## T-complex protein 1 subunit eta (CCT7) in Oryctolagus cuniculus

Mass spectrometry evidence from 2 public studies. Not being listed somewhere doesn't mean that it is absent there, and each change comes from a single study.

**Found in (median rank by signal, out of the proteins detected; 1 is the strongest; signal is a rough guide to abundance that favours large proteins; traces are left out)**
  heart left ventricle — rank 470 of 4300 (1 study)
  liver (Oryctolagus cuniculus with Rabbit haemorrhagic disease virus) — rank 330 of 1200 (1 study)
  liver — rank 320 of 1100 (1 study)